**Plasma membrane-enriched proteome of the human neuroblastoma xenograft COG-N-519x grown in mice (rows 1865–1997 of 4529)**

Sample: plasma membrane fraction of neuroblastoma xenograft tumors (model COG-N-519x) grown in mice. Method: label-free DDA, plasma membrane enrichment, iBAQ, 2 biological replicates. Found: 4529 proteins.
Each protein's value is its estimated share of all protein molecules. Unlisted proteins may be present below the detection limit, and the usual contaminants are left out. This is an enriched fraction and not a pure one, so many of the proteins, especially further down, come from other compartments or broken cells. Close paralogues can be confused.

1865. Delta-1-pyrroline-5-carboxylate synthase (ALDH18A1) [P54886]: 37 ppm, annotated in: mitochondrion
1866. Cystatin-C (CST3) [P01034]: 37 ppm, annotated in: secreted
1867. Beta-adducin (ADD2) [P35612]: 37 ppm, annotated in: cytoplasm and cytoskeleton
1868. Heterogeneous nuclear ribonucleoprotein U-like protein 2 (HNRNPUL2) [Q1KMD3]: 37 ppm, annotated in: nucleus
1869. Ribosomal protein S6 kinase alpha-3 (RPS6KA3) [P51812]: 37 ppm, annotated in: nucleus and cytoplasm
1870. Ras-related protein Rab-9A (RAB9A) [P51151]: 37 ppm, annotated in: cell membrane and endoplasmic reticulum
1871. Chromodomain-helicase-DNA-binding protein 4 (CHD4) [Q14839]: 37 ppm, annotated in: nucleus and cytoplasm
1872. Glyoxalase domain-containing protein 4 (GLOD4) [Q9HC38]: 37 ppm, annotated in: mitochondrion
1873. Glutathione S-transferase omega-1 (GSTO1) [P78417]: 36 ppm, annotated in: cytoplasm and cytosol
1874. Osteoclast-stimulating factor 1 (OSTF1) [Q92882]: 36 ppm, annotated in: cytoplasm
1875. Protein PALS2 (PALS2) [Q9NZW5]: 36 ppm, annotated in: membrane
1876. Nuclear pore complex protein Nup160 (NUP160) [Q12769]: 36 ppm, annotated in: nucleus and nuclear pore complex
1877. Anamorsin (CIAPIN1) [Q6FI81]: 36 ppm, annotated in: cytoplasm and nucleus
1878. Islet cell autoantigen 1 (ICA1) [Q05084]: 36 ppm, annotated in: cytoplasm and cytosol
1879. Ankyrin repeat and LEM domain-containing protein 2 (ANKLE2) [Q86XL3]: 36 ppm, annotated in: endoplasmic reticulum
1880. 1-acyl-sn-glycerol-3-phosphate acyltransferase gamma (AGPAT3) [Q9NRZ7]: 36 ppm, annotated in: endoplasmic reticulum and nucleus
1881. Lipid droplet-regulating VLDL assembly factor AUP1 (AUP1) [Q9Y679]: 36 ppm, annotated in: endoplasmic reticulum and lipid droplet
1882. Coiled-coil domain-containing protein 167 (CCDC167) [Q9P0B6]: 36 ppm, detected in 1 of 2, annotated in: membrane
1883. Neuroblast differentiation-associated protein AHNAK (AHNAK) [Q09666]: 36 ppm, annotated in: nucleus
1884. BUB3-interacting and GLEBS motif-containing protein ZNF207 (ZNF207) [O43670]: 36 ppm, annotated in: nucleus and chromosome
1885. Ras-related protein Rab-8B (RAB8B) [Q92930]: 36 ppm, annotated in: cell membrane and cytoplasmic vesicle
1886. Eukaryotic translation initiation factor 3 subunit A (EIF3A) [Q14152]: 36 ppm, annotated in: cytoplasm
1887. Bifunctional coenzyme A synthase (COASY) [Q13057]: 36 ppm, annotated in: cytoplasm and mitochondrion
1888. Kinesin light chain 1 (KLC1) [Q07866]: 36 ppm, annotated in: cell projection and growth cone
1889. Ras-related protein Rab-30 (RAB30) [Q15771]: 36 ppm, annotated in: membrane and Golgi
1890. Ras GTPase-activating protein-binding protein 2 (G3BP2) [Q9UN86]: 36 ppm, annotated in: cytoplasm and stress granule
1891. RNA-binding protein 3 (RBM3) [P98179]: 36 ppm, annotated in: nucleus and cytoplasm
1892. COP9 signalosome complex subunit 5 (COPS5) [Q92905]: 36 ppm, annotated in: cytoplasm and cytosol
1893. CAAX prenyl protease 2 (RCE1) [Q9Y256]: 36 ppm, annotated in: endoplasmic reticulum
1894. Glypican-6 (GPC6) [Q9Y625]: 36 ppm, annotated in: cell membrane and secreted
1895. Splicing factor 3B subunit 1 (SF3B1) [O75533]: 36 ppm, annotated in: nucleus
1896. NAC-alpha domain-containing protein 1 (NACAD) [O15069]: 36 ppm, annotated in: cytoplasm and nucleus
1897. Endothelin-converting enzyme 1 (ECE1) [P42892]: 35 ppm, annotated in: cell membrane
1898. MOB kinase activator 3A (MOB3A) [Q96BX8]: 35 ppm
1899. H(+)/Cl(-) exchange transporter 3 (CLCN3) [P51790]: 35 ppm, annotated in: early endosome membrane and late endosome membrane
1900. Bifunctional arginine demethylase and lysyl-hydroxylase JMJD6 (JMJD6) [Q6NYC1]: 35 ppm, annotated in: nucleus and nucleoplasm
1901. Condensin complex subunit 3 (NCAPG) [Q9BPX3]: 35 ppm, annotated in: nucleus and cytoplasm
1902. Adhesion G protein-coupled receptor L2 (ADGRL2) [O95490]: 35 ppm, annotated in: postsynaptic cell membrane
1903. Alpha-ketoglutarate-dependent dioxygenase FTO (FTO) [Q9C0B1]: 35 ppm, annotated in: nucleus and cytoplasm
1904. Tetraspanin-6 (TSPAN6) [O43657]: 35 ppm, annotated in: membrane
1905. D-aminoacyl-tRNA deacylase 1 (DTD1) [Q8TEA8]: 35 ppm, annotated in: nucleus and cytoplasm
1906. Small ribosomal subunit protein uS11m (MRPS11) [P82912]: 35 ppm, annotated in: mitochondrion
1907. Lysine-specific histone demethylase 1A (KDM1A) [O60341]: 35 ppm, annotated in: nucleus and chromosome
1908. Protein disulfide isomerase CRELD1 (CRELD1) [Q96HD1]: 35 ppm, annotated in: membrane
1909. Transmembrane protein 179B (TMEM179B) [Q7Z7N9]: 35 ppm, annotated in: membrane
1910. Golgi phosphoprotein 3 (GOLPH3) [Q9H4A6]: 35 ppm, annotated in: Golgi and mitochondrion
1911. S-adenosyl-L-methionine-dependent tRNA 4-demethylwyosine synthase TYW1 (TYW1) [Q9NV66]: 35 ppm
1912. ATP-binding cassette sub-family C member 4 (ABCC4) [O15439]: 35 ppm, annotated in: basolateral cell membrane and apical cell membrane
1913. Sodium-coupled neutral amino acid transporter 5 (SLC38A5) [Q8WUX1]: 35 ppm, annotated in: cell membrane
1914. Hematopoietic progenitor cell antigen CD34 (CD34) [P28906]: 35 ppm, annotated in: membrane
1915. Exosome complex component RRP41 (EXOSC4) [Q9NPD3]: 35 ppm, annotated in: cytoplasm and nucleus
1916. Adhesion G-protein coupled receptor G1 (ADGRG1) [Q9Y653]: 35 ppm, annotated in: cell membrane and secreted
1917. Netrin receptor UNC5C (UNC5C) [O95185]: 35 ppm, annotated in: cell membrane and cell surface
1918. Ephrin-B2 (EFNB2) [P52799]: 35 ppm, annotated in: cell membrane and cell junction
1919. Coronin-1C (CORO1C) [Q9ULV4]: 35 ppm, annotated in: cell membrane and cell projection
1920. Laminin subunit beta-1 (LAMB1) [P07942]: 34 ppm, annotated in: secreted and extracellular space
1921. Large ribosomal subunit protein mL43 (MRPL43) [Q8N983]: 34 ppm, annotated in: mitochondrion
1922. Transmembrane protein 126A (TMEM126A) [Q9H061]: 34 ppm, annotated in: mitochondrion
1923. Pannexin-1 (PANX1) [Q96RD7]: 34 ppm, annotated in: cell membrane and endoplasmic reticulum
1924. Condensin complex subunit 1 (NCAPD2) [Q15021]: 34 ppm, annotated in: nucleus and cytoplasm
1925. Small ribosomal subunit protein uS14m (MRPS14) [O60783]: 34 ppm, annotated in: mitochondrion
1926. Golgi apparatus membrane protein TVP23 homolog B (TVP23B/TVP23C) [Q9NYZ1]: 34 ppm, annotated in: membrane
1927. Ubiquinol-cytochrome c reductase complex assembly factor 6 (UQCC6) [Q69YU5]: 34 ppm, annotated in: mitochondrion
1928. Mitochondrial thiamine pyrophosphate carrier (SLC25A19) [Q9HC21]: 34 ppm, annotated in: mitochondrion
1929. Ankyrin repeat domain-containing protein 46 (ANKRD46) [Q86W74]: 34 ppm, annotated in: membrane
1930. cAMP-dependent protein kinase type II-beta regulatory subunit (PRKAR2B) [P31323]: 34 ppm, annotated in: cytoplasm and cell membrane
1931. GPN-loop GTPase 1 (GPN1) [Q9HCN4]: 34 ppm, annotated in: cytoplasm and nucleus
1932. Sterol O-acyltransferase 1 (SOAT1) [P35610]: 34 ppm, annotated in: endoplasmic reticulum
1933. StAR-related lipid transfer protein 3 (STARD3) [Q14849]: 34 ppm, annotated in: late endosome membrane
1934. Tubulin--tyrosine ligase-like protein 12 (TTLL12) [Q14166]: 34 ppm, annotated in: cytoplasm and midbody
1935. AP-1 complex subunit mu-1 (AP1M1) [Q9BXS5]: 34 ppm, annotated in: Golgi and cytoplasmic vesicle
1936. Metalloreductase STEAP3 (STEAP3) [Q658P3]: 34 ppm, annotated in: endosome membrane
1937. Cullin-4B (CUL4B) [Q13620]: 34 ppm, annotated in: cytoplasm and nucleus
1938. Centrosomal protein of 44 kDa (CEP44) [Q9C0F1]: 34 ppm, annotated in: cytoplasm and cytoskeleton
1939. Polyribonucleotide nucleotidyltransferase 1, mitochondrial (PNPT1) [Q8TCS8]: 34 ppm, detected in 1 of 2, annotated in: cytoplasm and mitochondrion
1940. Thioredoxin reductase-like selenoprotein T (SELENOT) [P62341]: 34 ppm, annotated in: endoplasmic reticulum
1941. Peptidyl-prolyl cis-trans isomerase-like 1 (PPIL1) [Q9Y3C6]: 34 ppm, annotated in: nucleus
1942. ADP-ribosylation factor-like protein 2-binding protein (ARL2BP) [Q9Y2Y0]: 34 ppm, annotated in: cytoplasm and mitochondrion
1943. Translation initiation factor eIF2B subunit alpha (EIF2B1) [Q14232]: 34 ppm, annotated in: cytoplasm and cytosol
1944. Ubiquitin domain-containing protein 2 (UBTD2) [Q8WUN7]: 34 ppm, annotated in: cytoplasm
1945. Peptidyl-prolyl cis-trans isomerase D (PPID) [Q08752]: 34 ppm, annotated in: cytoplasm and nucleus
1946. Deoxyuridine 5'-triphosphate nucleotidohydrolase, mitochondrial (DUT) [P33316]: 34 ppm, annotated in: nucleus and mitochondrion
1947. ADP-ribosylation factor-like protein 10 (ARL10) [Q8N8L6]: 34 ppm
1948. Nucleoporin p58/p45 (NUP58) [Q9BVL2]: 34 ppm, annotated in: nucleus and nuclear pore complex
1949. Protein diaphanous homolog 1 (DIAPH1) [O60610]: 34 ppm, annotated in: cell membrane and cell projection
1950. Transmembrane protein 87A (TMEM87A) [Q8NBN3]: 34 ppm, annotated in: cell membrane and Golgi
1951. DNA-directed RNA polymerases I and III subunit RPAC1 (POLR1C) [O15160]: 34 ppm, annotated in: nucleus and nucleolus
1952. Activin receptor type-1-like (ACVRL1) [P37023]: 34 ppm, annotated in: cell membrane
1953. Endosome/lysosome-associated apoptosis and autophagy regulator family member 2 (ELAPOR2) [A8MWY0]: 34 ppm, annotated in: cell membrane
1954. U5 small nuclear ribonucleoprotein 40 kDa protein (SNRNP40) [Q96DI7]: 34 ppm, annotated in: nucleus
1955. Arf-GAP with GTPase, ANK repeat and PH domain-containing protein 3 (AGAP3) [Q96P47]: 34 ppm, annotated in: cytoplasm
1956. Structural maintenance of chromosomes protein 4 (SMC4) [Q9NTJ3]: 33 ppm, annotated in: nucleus and cytoplasm
1957. Disheveled-associated activator of morphogenesis 1 (DAAM1) [Q9Y4D1]: 33 ppm, annotated in: cytoplasm and cytoskeleton
1958. DNA topoisomerase 1 (TOP1) [P11387]: 33 ppm, annotated in: nucleus and nucleolus
1959. Cytochrome c oxidase assembly protein COX11, mitochondrial (COX11) [Q9Y6N1]: 33 ppm, annotated in: mitochondrion
1960. E3 ubiquitin-protein ligase AMFR (AMFR) [Q9UKV5]: 33 ppm, annotated in: endoplasmic reticulum
1961. V-type proton ATPase subunit S1 (ATP6AP1) [Q15904]: 33 ppm, annotated in: endoplasmic reticulum and cytoplasmic vesicle
1962. AP-2 complex subunit alpha-1 (AP2A1) [O95782]: 33 ppm, annotated in: cell membrane and membrane
1963. Endophilin-B2 (SH3GLB2) [Q9NR46]: 33 ppm, annotated in: cytoplasm
1964. Transmembrane protein 41A (TMEM41A) [Q96HV5]: 33 ppm, annotated in: membrane
1965. Hyaluronidase-2 (HYAL2) [Q12891]: 33 ppm, annotated in: cell membrane
1966. CDP-diacylglycerol--glycerol-3-phosphate 3-phosphatidyltransferase, mitochondrial (PGS1) [Q32NB8]: 33 ppm, annotated in: mitochondrion
1967. DNA-directed RNA polymerase II subunit RPB11-b2 (POLR2J3/POLR2J2/POLR2J) [Q9H1A7]: 33 ppm, detected in 1 of 2, annotated in: nucleus
1968. Insulin-like growth factor 2 mRNA-binding protein 3 (IGF2BP3) [O00425]: 33 ppm, annotated in: nucleus and cytoplasm
1969. Importin subunit alpha-7 (KPNA6/KPNA5) [O60684]: 33 ppm
1970. CDK5 regulatory subunit-associated protein 3 (CDK5RAP3) [Q96JB5]: 33 ppm, annotated in: endoplasmic reticulum and cytoplasm
1971. Choline-phosphate cytidylyltransferase A (PCYT1A) [P49585]: 33 ppm, annotated in: cytoplasm and cytosol
1972. UDP-GalNAc:beta-1,3-N-acetylgalactosaminyltransferase 1 (B3GALNT1) [O75752]: 33 ppm, annotated in: Golgi
1973. Alpha-2-macroglobulin receptor-associated protein (LRPAP1) [P30533]: 32 ppm, annotated in: rough endoplasmic reticulum lumen and endoplasmic reticulum
1974. Equilibrative nucleoside transporter 3 (SLC29A3) [Q9BZD2]: 32 ppm, annotated in: lysosome and late endosome membrane
1975. Elongator complex protein 1 (ELP1) [O95163]: 32 ppm, annotated in: cytoplasm and nucleus
1976. Erlin-1 (ERLIN1) [O75477]: 32 ppm, annotated in: endoplasmic reticulum
1977. Ras-related protein Rab-24 (RAB24) [Q969Q5]: 32 ppm, annotated in: cytoplasm and cytosol
1978. Transmembrane protein 245 (TMEM245) [Q9H330]: 32 ppm, annotated in: membrane
1979. Pre-mRNA-splicing factor SPF27 (BCAS2) [O75934]: 32 ppm, annotated in: nucleus and nucleolus
1980. Sarcolemmal membrane-associated protein (SLMAP) [Q14BN4]: 32 ppm, annotated in: cell membrane and sarcolemma
1981. Large ribosomal subunit protein uL22m (MRPL22) [Q9NWU5]: 32 ppm, annotated in: mitochondrion
1982. Vesicle transport protein SEC20 (BNIP1) [Q12981]: 32 ppm, annotated in: endoplasmic reticulum and mitochondrion
1983. Nascent polypeptide-associated complex subunit alpha, muscle-specific form (NACA) [E9PAV3]: 32 ppm, annotated in: cytoplasm and nucleus
1984. Leucine-rich repeat-containing protein 47 (LRRC47) [Q8N1G4]: 32 ppm
1985. Prefoldin subunit 3 (VBP1) [P61758]: 32 ppm, annotated in: cytoplasm and nucleus
1986. Poly(U)-binding-splicing factor PUF60 (PUF60) [Q9UHX1]: 32 ppm, annotated in: nucleus
1987. Reticulon-4 receptor (RTN4R) [Q9BZR6]: 32 ppm, annotated in: cell membrane and membrane raft
1988. XK-related protein 7 (XKR7) [Q5GH72]: 32 ppm, annotated in: cell membrane
1989. Polypeptide N-acetylgalactosaminyltransferase 6 (GALNT6) [Q8NCL4]: 32 ppm, annotated in: Golgi
1990. Vitamin K epoxide reductase complex subunit 1-like protein 1 (VKORC1L1) [Q8N0U8]: 32 ppm, annotated in: endoplasmic reticulum
1991. Sorting nexin-2 (SNX2) [O60749]: 32 ppm, annotated in: early endosome membrane and cell projection
1992. Na(+)/H(+) exchange regulatory cofactor NHE-RF1 (NHERF1) [O14745]: 32 ppm, annotated in: cytoplasm and apical cell membrane
1993. Negative elongation factor B (NELFB) [Q8WX92]: 32 ppm, annotated in: nucleus
1994. Small ribosomal subunit protein eS21 (RPS21) [P63220]: 32 ppm, annotated in: cytoplasm and cytosol
1995. Extended synaptotagmin-2 (ESYT2) [A0FGR8]: 32 ppm, annotated in: cell membrane and endoplasmic reticulum
1996. Beta-2-microglobulin (B2M) [P61769]: 32 ppm, annotated in: secreted and cell surface
1997. Small COPII coat GTPase SAR1A (SAR1A) [Q9NR31]: 32 ppm, detected in 1 of 2, annotated in: endoplasmic reticulum and Golgi